Title: TG 16:1_18:1_14:0

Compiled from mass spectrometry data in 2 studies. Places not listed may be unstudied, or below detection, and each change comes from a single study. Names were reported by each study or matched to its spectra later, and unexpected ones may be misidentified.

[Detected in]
  U2OS cells (Homo sapiens)  1 study
  lung (Mus musculus)  1 study
  lung (Mus musculus with Mycobacterium tuberculosis)  1 study

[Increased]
  human U2OS osteosarcoma cells expressing Dmr-PERK | dimerizer (24 h) vs untreated | 1.7x (n=3)

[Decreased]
  lung of adult female BALB/c mice | 12 weeks after Mycobacterium tuberculosis infection vs uninfected | 1.5x (n=5)